## Gda, Guanine deaminase, Mus musculus (entries 1 to 184 of 368)

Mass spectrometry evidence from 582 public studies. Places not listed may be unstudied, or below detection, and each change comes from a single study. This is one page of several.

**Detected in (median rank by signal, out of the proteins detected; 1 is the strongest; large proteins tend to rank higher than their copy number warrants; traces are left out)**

- peritoneal macrophages | rank 47 of 6800 (1 study)
- peritoneal exudate cells | rank 64 of 4700 (1 study)
- late 2-cell embryo | rank 92 of 5200 (2 studies, 79 to 110)
- late 1-cell embryo | rank 100 of 5200 (2 studies, 84 to 120)
- germinal vesicle oocytes | rank 110 of 3800 (2 studies, 64 to 160)
- lung neutrophils | rank 120 of 4000 (2 studies, 98 to 140)
- prefrontal cortex | rank 160 of 5600 (4 studies, 130 to 200)
- MII oocytes | rank 130 of 3800 (4 studies, 80 to 320)
- monocytic MDSCs | rank 92 of 1900 (1 study)
- spinal cord macrophages | rank 200 of 8400 (1 study)
- mini-oocytes | rank 170 of 6000 (1 study)
- bone marrow neutrophils | rank 140 of 3700 (4 studies, 77 to 200)
- full-grown oocytes | rank 140 of 3200 (2 studies, 130 to 140)
- jejunum | rank 180 of 4500 (4 studies, 73 to 1200)
- 8-cell embryo | rank 120 of 1900 (4 studies, 100 to 130)
- striatum | rank 200 of 4700 (11 studies, middle half 140 to 240)
- reticulocytes | rank 130 of 2000 (1 study)
- 1-cell embryo | rank 130 of 2000 (2 studies, 120 to 150)
- cerebral cortex | rank 200 of 4500 (15 studies, middle half 180 to 310)
- 4-cell embryo | rank 130 of 1700 (4 studies, 100 to 140)
- cultured hippocampal neurons | rank 210 of 4400 (1 study)
- cortex | rank 160 of 2500 (5 studies, 94 to 290)
- alveolar macrophages | rank 200 of 4000 (1 study)
- myeloid-derived suppressor cells | rank 59 of 340 (1 study)
- 2-cell embryo | rank 140 of 1800 (2 studies, 130 to 150)
- bone marrow inflammatory monocytes | rank 270 of 6700 (1 study)
- corpus callosum | rank 230 of 5100 (2 studies, 200 to 270)
- morula | rank 160 of 2400 (4 studies, 120 to 240)
- intestine | rank 260 of 6000 (4 studies, 120 to 500)
- forearm bone | rank 260 of 6400 (1 study)
- calvaria | rank 230 of 4600 (1 study)
- pelvis | rank 270 of 6100 (1 study)
- femur | rank 280 of 6200 (1 study)
- hypothalamus | rank 220 of 3900 (9 studies, middle half 220 to 380)
- small intestine | rank 260 of 5200 (3 studies, 240 to 290)
- nucleus accumbens | rank 150 of 1700 (4 studies, 130 to 180)
- brain | rank 250 of 4400 (48 studies, middle half 190 to 390)
- subcutaneous white adipose tissue | rank 300 of 6100 (3 studies, 210 to 400)
- metaphase II oocytes | rank 160 of 1600 (1 study)
- synovial fluid | rank 170 of 2000 (1 study)
- midbrain | rank 280 of 5100 (1 study)
- oocytes | rank 180 of 2000 (9 studies, middle half 110 to 260)
- blood myeloid cells | rank 320 of 6000 (1 study)
- medial prefrontal cortex | rank 200 of 2400 (1 study)
- frontal cortex | rank 270 of 4200 (3 studies, 260 to 760)
- hippocampus | rank 270 of 4100 (49 studies, middle half 180 to 330)
- thalamus | rank 320 of 5200 (2 studies, 310 to 330)
- gonadal adipose tissue | rank 360 of 6400 (1 study)
- motor cortex | rank 200 of 2100 (1 study)
- visceral adipose tissue | rank 360 of 6300 (2 studies, 160 to 560)
- Hoxb8-derived neutrophils | rank 280 of 3900 (1 study)
- subcutaneous adipose tissue | rank 360 of 6200 (2 studies, 140 to 580)
- AML cells | rank 350 of 5600 (1 study)
- brain interstitial fluid | rank 110 of 510 (1 study)
- cortico-hippocampal neurons | rank 310 of 3800 (1 study)
- tear fluid | rank 200 of 1300 (2 studies, 180 to 220)
- epididymal white adipose tissue | rank 380 of 4800 (5 studies, 310 to 400)
- primary neurons | rank 400 of 5000 (2 studies, 370 to 430)
- kidney abscess (Mus musculus with Staphylococcus aureus) | rank 270 of 2100 (1 study)
- bone marrow monocytes | rank 370 of 4100 (1 study)
- forebrain excitatory neurons | rank 410 of 4700 (1 study)
- caudate putamen | rank 230 of 1500 (1 study)
- preosteoclasts | rank 480 of 5600 (1 study)
- gonadal white adipocytes | rank 580 of 7600 (1 study)
- dentate gyrus granule cell layer | rank 400 of 3700 (1 study)
- peritoneal mast cells | rank 460 of 4700 (1 study)
- oocytes and preimplantation embryos | rank 350 of 2600 (1 study)
- forebrain | rank 480 of 4700 (2 studies, 190 to 760)
- N9 microglia | rank 560 of 6300 (1 study)
- abscess interface (Mus musculus with Staphylococcus aureus) | rank 330 of 2200 (1 study)
- mixed forebrain culture | rank 420 of 3300 (1 study)
- olfactory bulb | rank 440 of 3600 (3 studies, 84 to 830)
- bronchoalveolar lavage fluid | rank 320 of 1900 (2 studies, 210 to 430)
- pericytes | rank 530 of 5000 (1 study)
- medial forebrain bundle | rank 300 of 1500 (1 study)
- bone marrow | rank 420 of 2600 (5 studies, 250 to 620)
- ventral mesencephalon | rank 320 of 1500 (1 study)
- ascites | rank 320 of 1500 (2 studies, 300 to 340)
- adipose tissue | rank 730 of 6500 (1 study)
- neuroblastoma tumor | rank 840 of 8200 (2 studies, 640 to 1000)
- hippocampal CA pyramidal cell layer | rank 590 of 3800 (1 study)
- lineage-negative bone marrow cells | rank 630 of 4000 (1 study)
- blastocyst | rank 660 of 4200 (5 studies, 260 to 960)
- cortical cultures | rank 670 of 4200 (1 study)
- pulmonary artery smooth muscle cells | rank 480 of 2200 (1 study)
- cortical neurons | rank 720 of 4900 (7 studies, 130 to 2800)
- hippocampal neurons | rank 880 of 7300 (2 studies, 660 to 1100)
- saliva | rank 540 of 2700 (1 study)
- bone marrow-derived dendritic cells | rank 580 of 2900 (2 studies, 460 to 700)
- dentate gyrus | rank 670 of 3800 (2 studies, 240 to 1100)
- cerebrospinal fluid | rank 360 of 1100 (7 studies, 250 to 430)
- small intestine epithelium | rank 730 of 4200 (2 studies, 700 to 760)
- colon (Mus musculus with Citrobacter rodentium) | rank 780 of 4700 (1 study)
- bone marrow-derived dendritic cells (Mus musculus with Murine coronavirus) | rank 570 of 2600 (1 study)
- mammary xenograft tumor (Homo sapiens with Mus musculus) | rank 1000 of 8100 (1 study)
- Hoxb8-derived macrophages | rank 820 of 5100 (2 studies, 260 to 1400)
- cortical cultures (Mus musculus with Human alphaherpesvirus 1) | rank 750 of 4100 (1 study)
- lung | rank 860 of 5400 (20 studies, middle half 560 to 1400)
- ventral tegmental area | rank 690 of 3200 (1 study)
- spleen | rank 980 of 6300 (12 studies, middle half 690 to 1300)
- diaphragm | rank 970 of 6100 (1 study)
- paw skin | rank 1000 of 6900 (2 studies, 1000 to 1100)
- suprachiasmatic nucleus | rank 500 of 1500 (1 study)
- blood plasma | rank 380 of 840 (7 studies, 260 to 580)
- back skin dermis | rank 580 of 1900 (1 study)
- blood basophils | rank 810 of 3700 (1 study)
- ileum (Mus musculus with Schistosoma mansoni) | rank 440 of 1100 (1 study)
- splenic red pulp macrophages | rank 1100 of 6400 (1 study)
- ileum | rank 560 of 1600 (3 studies, 520 to 730)
- gonadal white adipose tissue | rank 460 of 1000 (1 study)
- hippocampal slice culture | rank 610 of 1800 (1 study)
- macrophages | rank 1100 of 5500 (2 studies, 840 to 1400)
- pancreatic ductal adenocarcinoma xenograft (Homo sapiens with Mus musculus) | rank 800 of 2800 (1 study)
- pancreas | rank 1100 of 4800 (4 studies, 460 to 1600)
- blood serum | rank 430 of 790 (2 studies, 300 to 560)
- skin fibroblasts | rank 1100 of 5400 (1 study)
- brown adipose tissue | rank 1000 of 4300 (11 studies, middle half 950 to 1400)
- ear dermis | rank 700 of 2000 (1 study)
- bone marrow-derived macrophages | rank 1100 of 5100 (11 studies, middle half 620 to 1500)
- kidney (Mus musculus with Mouse kidney parvovirus) | rank 760 of 2100 (1 study)
- cornea | rank 540 of 1000 (2 studies, 460 to 610)
- colon | rank 1000 of 3700 (10 studies, middle half 860 to 1600)
- liver | rank 1200 of 4800 (79 studies, middle half 1000 to 1500)
- circle of Willis | rank 1100 of 4000 (1 study)
- hepatocellular carcinoma tumor | rank 580 of 1100 (1 study)
- cortical GFP-negative cells | rank 1000 of 3200 (1 study)
- thoracic aorta | rank 1200 of 4400 (2 studies, 500 to 1900)
- soleus muscle | rank 1200 of 4500 (6 studies, 570 to 1900)
- heart infarct border zone | rank 990 of 2900 (1 study)
- aorta | rank 970 of 2800 (6 studies, 400 to 1600)
- sciatic nerve | rank 1400 of 5500 (6 studies, 470 to 2100)
- submandibular gland | rank 1200 of 3900 (1 study)
- rectus femoris muscle | rank 970 of 2700 (1 study)
- trachea | rank 670 of 1300 (1 study)
- spinal cord | rank 1100 of 3500 (3 studies, 1100 to 2600)
- intestinal villus | rank 610 of 1000 (1 study)
- colon epithelial cells | rank 1600 of 6800 (3 studies, 1300 to 3000)
- cornea (Mus musculus with Homo sapiens) | rank 550 of 830 (1 study)
- hippocampal graft (Homo sapiens with Mus musculus) | rank 1700 of 7600 (1 study)
- cecum | rank 1300 of 4200 (1 study)
- large intestine | rank 1700 of 7300 (1 study)
- proximal colon | rank 1500 of 5900 (1 study)
- liver-recruited macrophages | rank 1400 of 4600 (1 study)
- right atrium | rank 1500 of 5500 (2 studies, 690 to 2300)
- blood progenitor cells | rank 1800 of 8300 (1 study)
- sperm | rank 1400 of 4600 (2 studies, 820 to 1900)
- RAW264.7 cells | rank 1400 of 4900 (3 studies, 360 to 1800)
- forepaw | rank 870 of 1800 (1 study)
- kidney glomerulus | rank 2000 of 8800 (1 study)
- distal colon | rank 1700 of 6000 (1 study)
- inhibitory forebrain neurons | rank 1400 of 3800 (1 study)
- right ventricle | rank 1500 of 4800 (4 studies, 400 to 1900)
- heart left ventricle | rank 1600 of 5000 (3 studies, 1300 to 1700)
- skin | rank 1200 of 2600 (4 studies, 590 to 3200)
- left atrium | rank 1600 of 5300 (2 studies, 780 to 2500)
- heart | rank 1400 of 3600 (28 studies, middle half 800 to 1800)
- sublingual gland | rank 1400 of 3900 (1 study)
- tendon | rank 1400 of 3600 (1 study)
- left ventricle | rank 1600 of 4700 (6 studies, 500 to 2000)
- aortic arch | rank 1000 of 1900 (2 studies, 680 to 1400)
- colonic mucus | rank 930 of 1500 (1 study)
- astrocytes | rank 1900 of 6200 (1 study)
- thymus | rank 2200 of 7900 (2 studies, 1800 to 2600)
- leukemia stem cells | rank 1900 of 6100 (2 studies, 220 to 3600)
- brainstem | rank 1800 of 5000 (2 studies, 1700 to 1800)
- peripheral nerve | rank 1400 of 2900 (1 study)
- lung tumor | rank 1800 of 5000 (2 studies, 1500 to 2100)
- cerebral microvessels | rank 1200 of 2300 (1 study)
- kidney | rank 1900 of 5700 (15 studies, middle half 1800 to 2200)
- cortical neurons (Mus musculus with West Nile virus) | rank 1800 of 4800 (1 study)
- glomeruli | rank 2600 of 9700 (1 study)
- lung tumor-derived cells | rank 1100 of 1800 (1 study)
- intestinal epithelial cells | rank 2300 of 7300 (1 study)
- tenocytes | rank 2200 of 6200 (1 study)
- muscle | rank 1600 of 3500 (1 study)
- stomach | rank 2400 of 7400 (2 studies, 2200 to 2700)
- skeletal muscle | rank 1700 of 3500 (10 studies, middle half 1300 to 1800)
- cecal contents (microbial community with Mus musculus) | rank 1200 of 1800 (1 study)
- hepatocytes | rank 2400 of 6600 (3 studies, 1100 to 2600)
- dorsal root ganglion | rank 2700 of 7900 (3 studies, 1800 to 3000)
- quadriceps muscle | rank 2000 of 4200 (2 studies, 1500 to 2500)
- cardiomyocytes | rank 2400 of 5800 (2 studies, 1800 to 3000)
- primary hepatocytes | rank 2200 of 4900 (2 studies, 1600 to 2900)
- colon epithelium (Mus musculus with Citrobacter rodentium) | rank 2600 of 6300 (1 study)